**vps26a – Vacuolar protein sorting-associated protein 26A in Danio rerio [Q6TNP8]**

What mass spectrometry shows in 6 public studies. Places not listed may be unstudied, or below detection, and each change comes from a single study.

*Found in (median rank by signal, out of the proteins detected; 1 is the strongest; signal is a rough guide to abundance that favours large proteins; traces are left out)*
- ventricle  rank 1500 of 5000 (1 study)
- atrium  rank 1800 of 5300 (1 study)
- larval trunk  rank 2800 of 5700 (1 study)
- liver  rank 2700 of 5200 (1 study)
- embryo  rank 3000 of 5700 (2 studies, 1900 to 4000)
- larva  rank 3200 of 6000 (1 study)